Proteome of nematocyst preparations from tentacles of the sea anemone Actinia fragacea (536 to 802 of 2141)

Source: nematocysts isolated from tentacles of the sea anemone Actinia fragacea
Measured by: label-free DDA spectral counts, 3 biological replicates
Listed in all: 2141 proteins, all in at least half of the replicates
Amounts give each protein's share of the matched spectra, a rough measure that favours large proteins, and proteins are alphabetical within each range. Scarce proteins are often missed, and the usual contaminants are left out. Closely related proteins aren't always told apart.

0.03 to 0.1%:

| Gene | Protein name |
| --- | --- |
| A0A6P8HC43 | Actinia tenebrosa protease inhibitors |
| LOC116286396 | Succinate--CoA ligase |
| LOC116286480 | Acyl-CoA synthetase short-chain family member 3, mitochondrial |
| LOC116286490 | Long-chain-fatty-acid--CoA ligase |
| LOC116286583 | Heterogeneous nuclear ribonucleoproteins A2/B1-like |
| LOC116286757 | Glycogen [starch] synthase |
| LOC116286781 | Myotrophin-like |
| LOC116286819 | UDP-glucose:glycoprotein glucosyltransferase 1-like |
| LOC116287105 | Transmembrane emp24 domain-containing protein 4-like |
| LOC116287220 | Cytoplasmic FMR1-interacting protein |
| LOC116287309 | 60S ribosomal protein L23a-like |
| LOC116287542 | Glycine--tRNA ligase |
| LOC116287582 | Serine/threonine-protein phosphatase |
| LOC116287621 | Uncharacterized protein LOC116287621 |
| LOC116287794 | Mitochondrial carnitine/acylcarnitine carrier protein-like |
| LOC116287873 | Serine/arginine-rich splicing factor 1B-like |
| LOC116287878 | Dynein light chain |
| LOC116287920 | Hypoxia up-regulated protein 1 |
| LOC116288200 | Ras-like protein RAS2 |
| LOC116288220 | Uncharacterized protein LOC116288220 isoform X1 |
| LOC116288266 | Carbamoyl phosphate synthase arginine-specific large chain |
| LOC116288363 | Uncharacterized protein LOC116288363 |
| LOC116288938 | 2-iminobutanoate/2-iminopropanoate deaminase-like isoform X2 |
| LOC116289051 | Secreted protein PRY1-like |
| LOC116289133 | Uncharacterized protein LOC116289133 |
| LOC116289169 | Proteasome subunit beta |
| LOC116289311 | WASH complex subunit 5-like |
| LOC116289498 | Adenosylhomocysteinase |
| LOC116289521 | protein-synthesizing GTPase |
| LOC116289581 | RuvB-like helicase |
| LOC116289651 | mRNA (guanine-N(7))-methyltransferase |
| LOC116289656 | Septin |
| LOC116289667 | GTP-binding nuclear protein |
| LOC116289673 | phosphoenolpyruvate mutase |
| LOC116289924 | Carboxypeptidase Q |
| LOC116290039 | Uncharacterized protein LOC116290039 |
| LOC116290129 | Ribosomal protein L19 |
| LOC116290245 | Myophilin-like |
| LOC116290256 | Sorbitol dehydrogenase |
| LOC116290375 | Large ribosomal subunit protein P2 |
| LOC116290423 | Elongation factor 1-delta-like isoform X1 |
| LOC116290550 | Uncharacterized protein LOC116290550 |
| LOC116290562 | Zinc finger RNA-binding protein-like |
| LOC116290614 | Fibulin-1-like |
| LOC116290636 | Septin |
| LOC116290646 | Myosin-2 essential light chain-like |
| LOC116290846 | 40S ribosomal protein S14 |
| LOC116290900 | Xylose isomerase |
| LOC116290960 | Small ribosomal subunit protein uS10 |
| LOC116291007 | CD59 glycoprotein-like |
| LOC116291087 | Ribokinase |
| LOC116291199 | Growth factor receptor-bound protein 2-like |
| LOC116291279 | Major vault protein |
| LOC116291280 | Dynactin subunit 1 |
| LOC116291321 | Serine/arginine-rich splicing factor 5-like |
| LOC116291404 | Eukaryotic translation initiation factor 5A |
| LOC116291593 | Phosphoacetylglucosamine mutase |
| LOC116291596 | 60S ribosomal protein L36 |
| LOC116291639 | FERM, ARHGEF and pleckstrin domain-containing protein 1-like |
| LOC116291854 | Coadhesin-like |
| LOC116291870 | glycogenin glucosyltransferase |
| LOC116291956 | Clathrin light chain |
| LOC116291963 | Translationally-controlled tumor protein homolog |
| LOC116292009 | ES1 protein homolog, mitochondrial-like |
| LOC116292106 | Electron transfer flavoprotein subunit beta |
| LOC116292139 | Large ribosomal subunit protein uL5 |
| LOC116292178 | Unconventional myosin-Ie-like isoform X1 |
| LOC116292216 | Uncharacterized protein LOC116292216 |
| LOC116292468 | Saccharopine dehydrogenase-like oxidoreductase |
| LOC116292686 | Ubiquitin carboxyl-terminal hydrolase |
| LOC116292790 | Acyl-CoA dehydrogenase family member 10-like |
| LOC116292804 | Annexin |
| LOC116293213 | Myosin regulatory light chain 12B-like |
| LOC116293409 | Importin subunit beta-1-like |
| LOC116293607 | Glutamic acid-rich protein-like |
| LOC116293629 | 40S ribosomal protein S21 |
| LOC116293636 | non-specific serine/threonine protein kinase |
| LOC116293747 | Aminopeptidase N-like |
| LOC116293802 | Medium-chain specific acyl-CoA dehydrogenase, mitochondrial |
| LOC116293840 | Protein lin-7 homolog |
| LOC116293864 | Src substrate cortactin-like |
| LOC116294037 | Collagen alpha-1(XII) chain-like isoform X1 |
| LOC116294251 | peptidylprolyl isomerase |
| LOC116294503 | atlastin-2-like |
| LOC116294627 | Heterogeneous nuclear ribonucleoprotein K-like |
| LOC116294631 | Large ribosomal subunit protein uL22 |
| LOC116294648 | ADP/ATP translocase |
| LOC116294737 | Piwi-like protein 1 |
| LOC116294760 | Myotrophin-like |
| LOC116294882 | Barrier-to-autointegration factor-like protein |
| LOC116295041 | KappaPI-actitoxin-Avd3e-like |
| LOC116295133 | Uncharacterized protein LOC116295133 |
| LOC116295159 | Uncharacterized protein LOC116295159 |
| LOC116295374 | Enoyl-CoA delta isomerase 1, mitochondrial |
| LOC116295459 | Fumarylacetoacetase |
| LOC116295643 | Integrin beta |
| LOC116295665 | Proteasome subunit beta |
| LOC116295677 | small monomeric GTPase |
| LOC116295783 | non-specific serine/threonine protein kinase |
| LOC116295914 | 40S ribosomal protein S12 |
| LOC116295926 | Uncharacterized protein LOC116295926 |
| LOC116296072 | Coronin |
| LOC116296137 | Sodium/calcium exchanger NCL1-like isoform X1 |
| LOC116296187 | Proteasome subunit beta |
| LOC116296209 | Eukaryotic translation initiation factor 3 subunit C |
| LOC116296439 | Chondroitin proteoglycan 2-like isoform X1 |
| LOC116296605 | Phosphoinositide phospholipase C |
| LOC116296661 | Uncharacterized protein LOC116296661 |
| LOC116296690 | small monomeric GTPase |
| LOC116296707 | Poly(RC)-binding protein 3-like |
| LOC116296780 | small monomeric GTPase |
| LOC116296801 | Endophilin-A3-like |
| LOC116296927 | RNA-binding protein RO60 |
| LOC116296946 | Stress-induced-phosphoprotein 1 |
| LOC116297018 | Protein phosphatase 1B-like |
| LOC116297154 | rRNA 2'-O-methyltransferase fibrillarin |
| LOC116297258 | cAMP-dependent protein kinase type I-alpha regulatory subunit-like |
| LOC116297271 | type I protein arginine methyltransferase |
| LOC116297418 | Large ribosomal subunit protein eL14 |
| LOC116297518 | Uncharacterized protein LOC116297518 |
| LOC116297837 | 60S ribosomal protein L13 |
| LOC116297917 | Obg-like ATPase 1 |
| LOC116298198 | Twinfilin |
| LOC116298423 | Guanine nucleotide-binding protein subunit alpha-12-like |
| LOC116298439 | Enoyl-CoA hydratase, mitochondrial |
| LOC116298467 | Isochorismatase domain-containing protein 1-like |
| LOC116298552 | vesicle-fusing ATPase |
| LOC116298572 | V-type proton ATPase subunit |
| LOC116298724 | Uncharacterized protein LOC116298724 |
| LOC116298737 | Calcium/calmodulin-dependent protein kinase type 1D-like |
| LOC116298759 | Tubulin polymerization-promoting protein family member 2-like |
| LOC116298855 | Metalloendopeptidase |
| LOC116298860 | Large ribosomal subunit protein eL38 |
| LOC116298878 | ADP-ribosylhydrolase ARH1 |
| LOC116298900 | Uncharacterized protein LOC116298900 |
| LOC116298930 | 40S ribosomal protein S27 |
| LOC116299076 | Collagen triple helix repeat-containing protein 1-like |
| LOC116299210 | NADH-ubiquinone oxidoreductase 75 kDa subunit, mitochondrial |
| LOC116299279 | Fructose-1,6-bisphosphatase isozyme 2 |
| LOC116299349 | RNA-binding protein lark-like isoform X1 |
| LOC116299395 | procollagen-proline 4-dioxygenase |
| LOC116299487 | Deoxynucleoside triphosphate triphosphohydrolase SAMHD1-like |
| LOC116299518 | THO complex subunit 4-like |
| LOC116299666 | Dynein light intermediate chain |
| LOC116299776 | Fibropellin-1-like |
| LOC116299876 | Glutamyl aminopeptidase-like |
| LOC116299883 | Apoptosis-inducing factor 1, mitochondrial-like |
| LOC116300013 | Sulfide:quinone oxidoreductase, mitochondrial |
| LOC116300074 | LIM and SH3 domain protein Lasp-like |
| LOC116300153 | Protein mono-ADP-ribosyltransferase PARP12-like |
| LOC116300236 | Mitochondrial uncoupling protein 3-like |
| LOC116300249 | Gelsolin-like protein 1 |
| LOC116300284 | Large ribosomal subunit protein uL6 |
| LOC116300301 | Ras-related protein Rab-6A isoform X1 |
| LOC116300467 | Steroid 21-hydroxylase |
| LOC116300556 | Tyrosine-protein kinase |
| LOC116300557 | Proteasome subunit alpha type |
| LOC116300585 | Splicing factor 3B subunit 3 |
| LOC116300679 | Transportin-1-like |
| LOC116300698 | trans-L-3-hydroxyproline dehydratase |
| LOC116300724 | RING-type E3 ubiquitin transferase |
| LOC116300761 | Uncharacterized protein LOC116300761 |
| LOC116300795 | Pancreatic secretory granule membrane major glycoprotein GP2-like |
| LOC116300826 | Extended synaptotagmin-2-like |
| LOC116301037 | Uncharacterized protein LOC116301037 |
| LOC116301072 | AP-3 complex subunit beta |
| LOC116301145 | Dynactin subunit 2-B-like |
| LOC116301202 | Uncharacterized protein LOC116301202 |
| LOC116301296 | Glutamine synthetase |
| LOC116301397 | Venom prothrombin activator oscutarin-C non-catalytic subunit-like isoform X1 |
| LOC116301426 | Ubiquitin-conjugating enzyme E2 N |
| LOC116301435 | Translocon-associated protein subunit delta |
| LOC116301545 | COUP transcription factor 2-like isoform X1 |
| LOC116301588 | Calpain-5-like |
| LOC116301615 | Uncharacterized protein LOC116301615 |
| LOC116301653 | 26S proteasome regulatory subunit 10B |
| LOC116301726 | RNA-binding protein Nova-1-like isoform X1 |
| LOC116301760 | Large ribosomal subunit protein eL22 |
| LOC116301855 | Uncharacterized protein LOC116301855 |
| LOC116301872 | Uncharacterized protein LOC116301872 isoform X1 |
| LOC116302051 | Spermatogenesis-associated protein 20-like |
| LOC116302120 | GFP-like non-fluorescent chromoprotein FP595 |
| LOC116302183 | Neuronal-specific septin-3-like isoform X1 |
| LOC116302213 | 40S ribosomal protein S15 |
| LOC116302246 | 2,3-bisphosphoglycerate-independent phosphoglycerate mutase |
| LOC116302321 | 15-oxoprostaglandin 13-reductase |
| LOC116302375 | (S)-3-amino-2-methylpropionate transaminase |
| LOC116302426 | Uncharacterized protein ZK1073.1-like |
| LOC116302439 | Secreted protein PRY1-like |
| LOC116302651 | Y-box-binding protein 1-like |
| LOC116302668 | Uncharacterized protein LOC116302668 |
| LOC116302687 | Zinc finger ZZ-type and EF-hand domain-containing protein 1-like |
| LOC116302693 | ATP synthase subunit d, mitochondrial |
| LOC116303117 | Nodal modulator 3-like |
| LOC116303144 | 40S ribosomal protein S25 |
| LOC116303204 | Uncharacterized protein LOC116303204 |
| LOC116303209 | non-specific serine/threonine protein kinase |
| LOC116303256 | Succinate dehydrogenase [ubiquinone] iron-sulfur subunit, mitochondrial |
| LOC116303334 | Switch-associated protein 70-like |
| LOC116303416 | 40S ribosomal protein S15a-like |
| LOC116303454 | Syntaxin-binding protein 1-like isoform X1 |
| LOC116303469 | Uncharacterized protein LOC116303469 |
| LOC116303493 | 26S proteasome regulatory subunit 6B |
| LOC116303643 | Small ribosomal subunit protein eS17 |
| LOC116303661 | E3 ubiquitin-protein ligase TRIM71-like |
| LOC116303762 | Uncharacterized protein LOC116303762 |
| LOC116303826 | Heat shock protein beta-6-like |
| LOC116303828 | Heat shock protein homolog |
| LOC116303830 | Dihydrolipoyllysine-residue succinyltransferase component of 2-oxoglutarate dehydrogenase complex, mitochondrial |
| LOC116303896 | AP-1 complex subunit mu-1-like |
| LOC116303921 | Uncharacterized protein LOC116303921 isoform X1 |
| LOC116303941 | Heterogeneous nuclear ribonucleoprotein F-like isoform X1 |
| LOC116304035 | Eukaryotic translation initiation factor 3 subunit M |
| LOC116304096 | Uncharacterized protein LOC116304096 |
| LOC116304172 | Mechanosensory protein 2-like |
| LOC116304446 | 26S proteasome regulatory subunit RPN3 |
| LOC116304452 | Pleckstrin homology domain-containing family F member 2-like |
| LOC116304566 | Myoferlin-like |
| LOC116304571 | Eukaryotic peptide chain release factor subunit 1 |
| LOC116304680 | ATP-dependent 6-phosphofructokinase |
| LOC116304835 | Collagen alpha-1(XIII) chain-like |
| LOC116304908 | 60S ribosomal protein L18-like |
| LOC116304912 | Arsenite methyltransferase |
| LOC116305047 | Probable protein disulfide-isomerase A4 isoform X2 |
| LOC116305312 | Histone-binding protein RBBP7 |
| LOC116305439 | Serine/arginine-rich splicing factor 10 |
| LOC116305619 | Steroid 21-hydroxylase |
| LOC116305623 | Uncharacterized protein LOC116305623 |
| LOC116305820 | Ribosomal protein S6 kinase |
| LOC116305876 | Cellular nucleic acid-binding protein-like |
| LOC116306026 | Short-chain collagen C4-like |
| LOC116306158 | Serine-arginine protein 55-like |
| LOC116306212 | DnaJ homolog subfamily C member 13-like |
| LOC116306359 | 2-oxoisovalerate dehydrogenase subunit alpha |
| LOC116306378 | Branched-chain-amino-acid aminotransferase |
| LOC116306447 | Hornerin-like |
| LOC116306619 | 116 kDa U5 small nuclear ribonucleoprotein component |
| LOC116306636 | Xaa-Pro aminopeptidase 1-like |
| LOC116306819 | Apoptosis inhibitor 5-like |
| LOC116306865 | dynamin GTPase |
| LOC116306921 | 40S ribosomal protein S10-like |
| LOC116306924 | Uncharacterized protein LOC116306924 isoform X1 |
| LOC116306990 | Collagen alpha-6(VI) chain-like |
| LOC116307086 | Argininosuccinate synthase |
| LOC116307139 | von Willebrand factor A domain-containing protein 7-like |
| LOC116307168 | 3-ketoacyl-CoA thiolase, mitochondrial-like |
| LOC116307197 | Importin-5-like |
| LOC116307235 | Malate synthase |
| LOC116307808 | Unconventional myosin-Id-like |
| LOC116307820 | Small glutamine-rich tetratricopeptide repeat-containing protein alpha-like |
| LOC116308026 | Pre-mRNA-processing factor 19 |
| LOC116308028 | CAD protein-like isoform X1 |
| LOC116308248 | Complement C3-like isoform X1 |
| LOC116308275 | ATPase family AAA domain-containing protein 3-like |
| LOC116308379 | Elongation factor Tu |
| LOC116308386 | transforming growth factor-beta-induced protein ig-h3-like |
| LOC116308517 | V-type proton ATPase subunit a |
| LOC116308604 | Metalloendopeptidase |
| LOC116308605 | Metalloendopeptidase |
| LOC116308660 | NADH dehydrogenase [ubiquinone] 1 alpha subcomplex subunit 9, mitochondrial |
| LOC116308690 | Protein flightless-1 homolog |
| LOC116308716 | Uncharacterized protein LOC116308716 |
| LOC116308768 | Hephaestin-like protein isoform X1 |
| LOC116308801 | leucine--tRNA ligase |
| LOC116308881 | 60S ribosomal protein L10-like |
| LOC116309065 | Calmodulin-like isoform X1 |
| P61915 | DELTA-actitoxin-Ate1a |